## TG 20:2_36:3

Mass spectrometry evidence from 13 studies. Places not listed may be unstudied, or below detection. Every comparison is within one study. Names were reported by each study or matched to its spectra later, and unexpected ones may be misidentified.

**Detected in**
blood plasma (Homo sapiens); 3 studies
liver (Mus musculus); 2 studies
blood serum (Homo sapiens); 1 study
umbilical cord blood plasma (Homo sapiens); 1 study
MCF-7 cells (Homo sapiens); 1 study
T-47D cells (Homo sapiens); 1 study
A549 cells (Homo sapiens); 1 study
T3M4 cells (Homo sapiens); 1 study
liver tumor (Mus musculus); 1 study
white adipose tissue (Myotis lucifugus); 1 study

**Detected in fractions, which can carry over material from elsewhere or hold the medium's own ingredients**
SH-SY5Y cells, endolysosomes (Homo sapiens); 1 study

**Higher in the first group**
doxycycline vs no doxycycline, luciferase construct [human A549 lung cancer cells with doxycycline-inducible NRF2 shRNA and rescue construct]: 1.5× (n=4)
TLR2 ligand (48 h) vs no ligand, both preloaded with acetylated LDL [bone marrow-derived macrophages from male C57BL/6J mice]: 2.1× (n=4)
TLR3 ligand (48 h) vs no ligand, both preloaded with acetylated LDL [bone marrow-derived macrophages from male C57BL/6J mice]: 4.3× (n=4)
TLR4 ligand (48 h) vs no ligand, both preloaded with acetylated LDL [bone marrow-derived macrophages from male C57BL/6J mice]: 5.4× (n=4)
TLR7 ligand (48 h) vs no ligand, both preloaded with acetylated LDL [bone marrow-derived macrophages from male C57BL/6J mice]: 7.1× (n=4)
TLR9 ligand (48 h) vs no ligand, both preloaded with acetylated LDL [bone marrow-derived macrophages from male C57BL/6J mice]: 2.5× (n=4)
high fat diet vs control diet, both PBS injected [liver of adult male C57BL/6N mice]: 4.6× (n=4)
chronic 10% CCl4 vs olive oil control [liver of adult male mice]: 1.8× (n=6)
giredestrant (1 nM, 7 days) vs DMSO [human MCF-7 breast cancer cells]: 1.9× (n=4)
palbociclib (200 nM, 7 days) vs DMSO [human MCF-7 breast cancer cells]: 2× (n=4)
giredestrant plus palbociclib (7 days) vs DMSO [human MCF-7 breast cancer cells]: 7.3× (n=4)